## Vaccinia virus OPG132 – Virion morphogenesis protein OPG132

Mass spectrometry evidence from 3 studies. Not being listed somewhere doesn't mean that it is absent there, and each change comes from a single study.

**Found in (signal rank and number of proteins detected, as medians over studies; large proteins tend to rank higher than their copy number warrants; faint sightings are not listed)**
* HFFF-TERT fibroblasts (Homo sapiens with Vaccinia virus) | #110 of 7200 (1 study)

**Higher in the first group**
* human HFFF-TERT fibroblasts | vaccinia virus 6 h vs 18 h mock | 6.3x (n=3)
* human HFFF-TERT fibroblasts | vaccinia virus 8 h vs 18 h mock | 13x (n=3)
* human HFFF-TERT fibroblasts | vaccinia virus 12 h vs 18 h mock | 19x (n=3)
* human HFFF-TERT fibroblasts | vaccinia virus 18 h vs 18 h mock | 23x (n=3)
* human HFFF-TERT fibroblasts | vaccinia virus vs mock, both with AraC for 6 h | 1.5x (n=3)
* human HFFF-TERT fibroblasts, cell-surface glycoprotein enrichment | vaccinia virus infection (18 h) vs mock | 11x (n=2)
* human PANC-1 pancreatic carcinoma cells | vvDD-IL15 vaccinia virus infection vs mock | 9.6x (n=4)
* human PANC-1 pancreatic carcinoma cells | vvDD-IL2 vaccinia virus infection vs mock | 5.3x (n=4)

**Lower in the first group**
* human HFFF-TERT fibroblasts | MG132 (from 2 h after infection) vs no MG132, in vaccinia virus infection at 12 h | 2.5x (n=3)